# Adenosine (entries 1 to 213 of 640)

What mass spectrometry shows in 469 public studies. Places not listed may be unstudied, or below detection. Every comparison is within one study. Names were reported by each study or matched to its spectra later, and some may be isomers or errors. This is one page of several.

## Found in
• liver (Mus musculus); 32 studies
• blood serum (Mus musculus); 27 studies
• blood plasma (Homo sapiens); 25 studies
• heart (Mus musculus); 16 studies
• blood serum (Homo sapiens); 15 studies
• blood plasma (Mus musculus); 15 studies
• kidney (Mus musculus); 13 studies
• feces (Mus musculus); 12 studies
• cecal contents (Mus musculus); 11 studies
• urine (Homo sapiens); 10 studies
• lung (Mus musculus); 10 studies
• feces (Homo sapiens); 8 studies
• brain (Mus musculus); 8 studies
• bone marrow-derived macrophages (Mus musculus); 7 studies
• cultured cells (Saccharomyces cerevisiae); 6 studies
• liver (Homo sapiens); 5 studies
• K562 cells (Homo sapiens); 5 studies
• cecum (Mus musculus); 5 studies
• gastrocnemius muscle (Mus musculus); 5 studies
• cerebrospinal fluid (Mus musculus); 5 studies
• liver (Rattus norvegicus); 5 studies
• cultured cells (Escherichia coli); 4 studies
• cerebrospinal fluid (Homo sapiens); 4 studies
• left ventricle (Homo sapiens); 4 studies
• urine (Mus musculus); 4 studies
• spleen (Mus musculus); 4 studies
• hippocampus (Mus musculus); 4 studies
• feces (microbial community with Homo sapiens); 4 studies
• red blood cells (Homo sapiens); 3 studies
• retina (Mus musculus); 3 studies
• colon (Mus musculus); 3 studies
• hippocampus (Rattus norvegicus); 3 studies
• blood plasma (Rattus norvegicus); 3 studies
• leaf (Arabidopsis thaliana); 2 studies
• uterine fluid (Bos taurus); 2 studies
• skeletal muscle (Bos taurus); 2 studies
• L1 larva (Caenorhabditis elegans); 2 studies
• blood serum (Canis lupus familiaris); 2 studies
• larva (Danio rerio); 2 studies
• liver (Danio rerio); 2 studies
• whole body (Drosophila melanogaster); 2 studies
• head (Drosophila melanogaster); 2 studies
• cultured cells (Eggerthella lenta); 2 studies
• cultured cells (Fusobacterium nucleatum); 2 studies
• breast cancer cell lines (Homo sapiens); 2 studies
• kidney cancer cell lines (Homo sapiens); 2 studies
• liver cancer cell lines (Homo sapiens); 2 studies
• prostate cancer cell lines (Homo sapiens); 2 studies
• A549 cells (Homo sapiens); 2 studies
• AML cell lines (Homo sapiens); 2 studies
• induced neurons (Homo sapiens); 2 studies
• PC-3 cells (Homo sapiens); 2 studies
• multiple myeloma cells (Homo sapiens); 2 studies
• platelets (Homo sapiens); 2 studies
• saliva (Homo sapiens); 2 studies
• xenograft tumor (Homo sapiens with Mus musculus); 2 studies
• glioblastoma (Homo sapiens); 2 studies
• right ventricle (Homo sapiens); 2 studies
• HEK293T cells (Homo sapiens); 2 studies
• MDA-MB-231 cells (Homo sapiens); 2 studies
• quadriceps muscle (Mus musculus); 2 studies
• small intestine contents (Mus musculus); 2 studies
• cecal contents (Mus musculus with Clostridium sporogenes); 2 studies
• skeletal muscle (Mus musculus); 2 studies
• urine (Mus musculus with Clostridium sporogenes); 2 studies
• heart ventricle (Mus musculus); 2 studies
• brown adipose tissue (Mus musculus); 2 studies
• CD4+ T cells (Mus musculus); 2 studies
• macrophages (Mus musculus); 2 studies
• peritoneal macrophages (Mus musculus); 2 studies
• cerebral cortex (Mus musculus); 2 studies
• CD8+ T cells (Mus musculus); 2 studies
• colon contents (Mus musculus); 2 studies
• frontal cortex (Mus musculus); 2 studies
• cortex (Mus musculus); 2 studies
• blood serum (Rattus norvegicus); 2 studies
• hypothalamus (Rattus norvegicus); 2 studies
• heart (Rattus norvegicus); 2 studies
• right ventricle (Rattus norvegicus); 2 studies
• cultured cells (Salmonella enterica); 2 studies
• feces (microbial community with Mus musculus); 2 studies
• sea ice (microbial community); 2 studies
• seawater (microbial community); 2 studies
• surface seawater (microbial community); 2 studies
• cultured cells (Acinetobacter johnsonii); 1 study
• cultured cells (Acinetobacter radioresistens); 1 study
• edible part (Allium cepa); 1 study
• edible part (Allium sativum); 1 study
• whole animal (Aphaenogaster picea); 1 study
• whole plant (Arabidopsis thaliana); 1 study
• seedling shoots (Arabidopsis thaliana); 1 study
• inflorescence (Arabidopsis thaliana); 1 study
• root (Arabidopsis thaliana); 1 study
• cultured cells (Aspergillus section Flavi); 1 study
• cultured cells (Auxenochlorella protothecoides); 1 study
• cultured cells (Bacillus subtilis); 1 study
• cultured cells (Bacteria); 1 study
• cultured cells (Bacteroides fragilis); 1 study
• cultured cells (Bacteroides thetaiotaomicron); 1 study
• cultured cells (Beauveria bassiana); 1 study
• edible part (Beta vulgaris); 1 study
• blood plasma (Bos taurus); 1 study
• whole animal (Caenorhabditis elegans); 1 study
• cultured cells (Candida albicans); 1 study
• duodenum (Canis lupus familiaris); 1 study
• ileum (Canis lupus familiaris); 1 study
• colon (Canis lupus familiaris); 1 study
• rectum (Canis lupus familiaris); 1 study
• biceps femoris muscle (Canis lupus familiaris); 1 study
• long digital extensor muscle (Canis lupus familiaris); 1 study
• MDCK cells (Canis lupus familiaris); 1 study
• blood plasma (Canis lupus familiaris); 1 study
• blood plasma (Capra hircus); 1 study
• milk (Capra hircus); 1 study
• edible part (Capsicum annuum); 1 study
• whole larvae (Centroptilum triangulifer); 1 study
• hemolymph (Cherax tenuimanus); 1 study
• cultured cells (Chlamydomonas reinhardtii); 1 study
• edible part (Cicer arietinum); 1 study
• fruit (Cormus domestica); 1 study
• mother bulb (Corydalis yanhusuo); 1 study
• son bulb (Corydalis yanhusuo); 1 study
• eye (Danio rerio); 1 study
• fin (Danio rerio); 1 study
• heart (Danio rerio); 1 study
• intestine (Danio rerio); 1 study
• muscle (Danio rerio); 1 study
• blood serum (Danio rerio); 1 study
• larva (Drosophila melanogaster); 1 study
• whole body (Drosophila pseudoobscura); 1 study
• whole body (Drosophila sechellia); 1 study
• whole body (Drosophila simulans); 1 study
• larva (Duponchelia fovealis); 1 study
• feces (Felis catus); 1 study
• edible part (Fragaria x ananassa); 1 study
• fruit (Fragaria x ananassa); 1 study
• leaf (Gastrolobium bilobum); 1 study
• edible part (Glycine max); 1 study
• cultured cells (Haemophilus influenzae); 1 study
• autonomic ganglia cancer cell lines (Homo sapiens); 1 study
• biliary tract cancer cell lines (Homo sapiens); 1 study
• bone cancer cell lines (Homo sapiens); 1 study
• central nervous system cancer cell lines (Homo sapiens); 1 study
• endometrium cancer cell lines (Homo sapiens); 1 study
• haematopoietic and lymphoid cancer cell lines (Homo sapiens); 1 study
• large intestine cancer cell lines (Homo sapiens); 1 study
• lung cancer cell lines (Homo sapiens); 1 study
• esophagus cancer cell lines (Homo sapiens); 1 study
• ovary cancer cell lines (Homo sapiens); 1 study
• pancreas cancer cell lines (Homo sapiens); 1 study
• pleura cancer cell lines (Homo sapiens); 1 study
• salivary gland cancer cell lines (Homo sapiens); 1 study
• skin cancer cell lines (Homo sapiens); 1 study
• soft tissue cancer cell lines (Homo sapiens); 1 study
• stomach cancer cell lines (Homo sapiens); 1 study
• thyroid cancer cells (Homo sapiens); 1 study
• upper aerodigestive tract cancer cell lines (Homo sapiens); 1 study
• urinary tract cancer cells (Homo sapiens); 1 study
• bladder cancer cells (Homo sapiens); 1 study
• A549 cells (Homo sapiens with Rickettsia parkeri); 1 study
• stool (Homo sapiens); 1 study
• PLC cells (Homo sapiens); 1 study
• tumor-infiltrating myeloid cells (Homo sapiens); 1 study
• sputum (Homo sapiens); 1 study
• natural killer cells (Homo sapiens); 1 study
• pancreas (Homo sapiens); 1 study
• MDA-MB-468 cells (Homo sapiens); 1 study
• scalp (Homo sapiens); 1 study
• glioblastoma stem cells (Homo sapiens); 1 study
• keratinocytes (Homo sapiens); 1 study
• melanoma cells (Homo sapiens); 1 study
• pluripotent stem cells (Homo sapiens); 1 study
• prostate (Homo sapiens); 1 study
• HepG2 cells (Homo sapiens); 1 study
• B-cell lymphoma cell lines (Homo sapiens); 1 study
• CML cell lines (Homo sapiens); 1 study
• Ewing sarcoma cell lines (Homo sapiens); 1 study
• T-cell lymphoma cell lines (Homo sapiens); 1 study
• bile duct cancer cell lines (Homo sapiens); 1 study
• chondrosarcoma cell lines (Homo sapiens); 1 study
• colorectal cancer cell lines (Homo sapiens); 1 study
• endometrial cancer cell lines (Homo sapiens); 1 study
• esophageal cancer cell lines (Homo sapiens); 1 study
• giant cell tumor cells (Homo sapiens); 1 study
• glioma cells (Homo sapiens); 1 study
• NSCLC cell lines (Homo sapiens); 1 study
• small cell lung cancer cells (Homo sapiens); 1 study
• Hodgkin lymphoma cell lines (Homo sapiens); 1 study
• melanoma cell lines (Homo sapiens); 1 study
• mesothelioma cell lines (Homo sapiens); 1 study
• neuroblastoma cell lines (Homo sapiens); 1 study
• osteosarcoma cell lines (Homo sapiens); 1 study
• ovarian cancer cell lines (Homo sapiens); 1 study
• pancreatic cancer cell lines (Homo sapiens); 1 study
• fibroblasts (Homo sapiens); 1 study
• MCF7 cells (Homo sapiens); 1 study
• NCI/ADR-RES cells (Homo sapiens); 1 study
• jejunum lumen (Homo sapiens); 1 study
• 8988T cells (Homo sapiens); 1 study
• HK-2 cells (Homo sapiens); 1 study
• 786-O cells (Homo sapiens); 1 study
• 786-M1A cells (Homo sapiens); 1 study
• 786-M2A cells (Homo sapiens); 1 study
• HOG cells (Homo sapiens); 1 study
• brain organoids (Homo sapiens); 1 study
• BT-474 cells (Homo sapiens); 1 study
• midbrain organoids (Homo sapiens); 1 study
• neutrophils (Homo sapiens); 1 study
• thyroid (Homo sapiens); 1 study
• fallopian tube epithelial cells (Homo sapiens); 1 study
• ovarian cancer cells (Homo sapiens); 1 study
• A375 cells (Homo sapiens); 1 study
• amniotic fluid (Homo sapiens); 1 study